**LPC P-16:1**

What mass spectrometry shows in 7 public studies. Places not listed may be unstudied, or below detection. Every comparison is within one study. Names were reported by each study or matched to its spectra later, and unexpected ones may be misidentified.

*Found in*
• SKOV3IP1 cells (Homo sapiens)	1 study
• feces (Homo sapiens)	1 study
• thyroid (Homo sapiens)	1 study
• blood plasma (Homo sapiens)	1 study
• blood serum (Homo sapiens)	1 study
• mPDAC1 cells (Mus musculus)	1 study
• pancreatic cancer cells (Mus musculus)	1 study
• blood plasma (Rattus norvegicus)	1 study
• hypothalamus (Rattus norvegicus)	1 study
• skeletal muscle (vastus lateralis) (Rattus norvegicus)	1 study
• kidney (Rattus norvegicus)	1 study
• adrenal gland (Rattus norvegicus)	1 study
• colon (Rattus norvegicus)	1 study
• spleen (Rattus norvegicus)	1 study
• ovary (Rattus norvegicus)	1 study
• lung (Rattus norvegicus)	1 study
• small intestine (Rattus norvegicus)	1 study
• brown adipose tissue (Rattus norvegicus)	1 study
• white adipose tissue (Rattus norvegicus)	1 study
• vena cava (Rattus norvegicus)	1 study

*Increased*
• KrasG12D; Trp53-null mouse pancreatic ductal adenocarcinoma cells (mPDAC1) cultured in TIFM supplemented with 1.149 mM arginine vs KrasG12D; Trp53-null mouse pancreatic ductal adenocarcinoma cells (mPDAC1) cultured in TIFM; arginine supplementation (1.149 mM) vs none, in TIFM with lipid-replete serum: 1.8x (n=3)

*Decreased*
• blood plasma of adult intensive care unit patients; septic shock with gram-negative bloodstream infection vs ICU controls: 4.1x (n=21)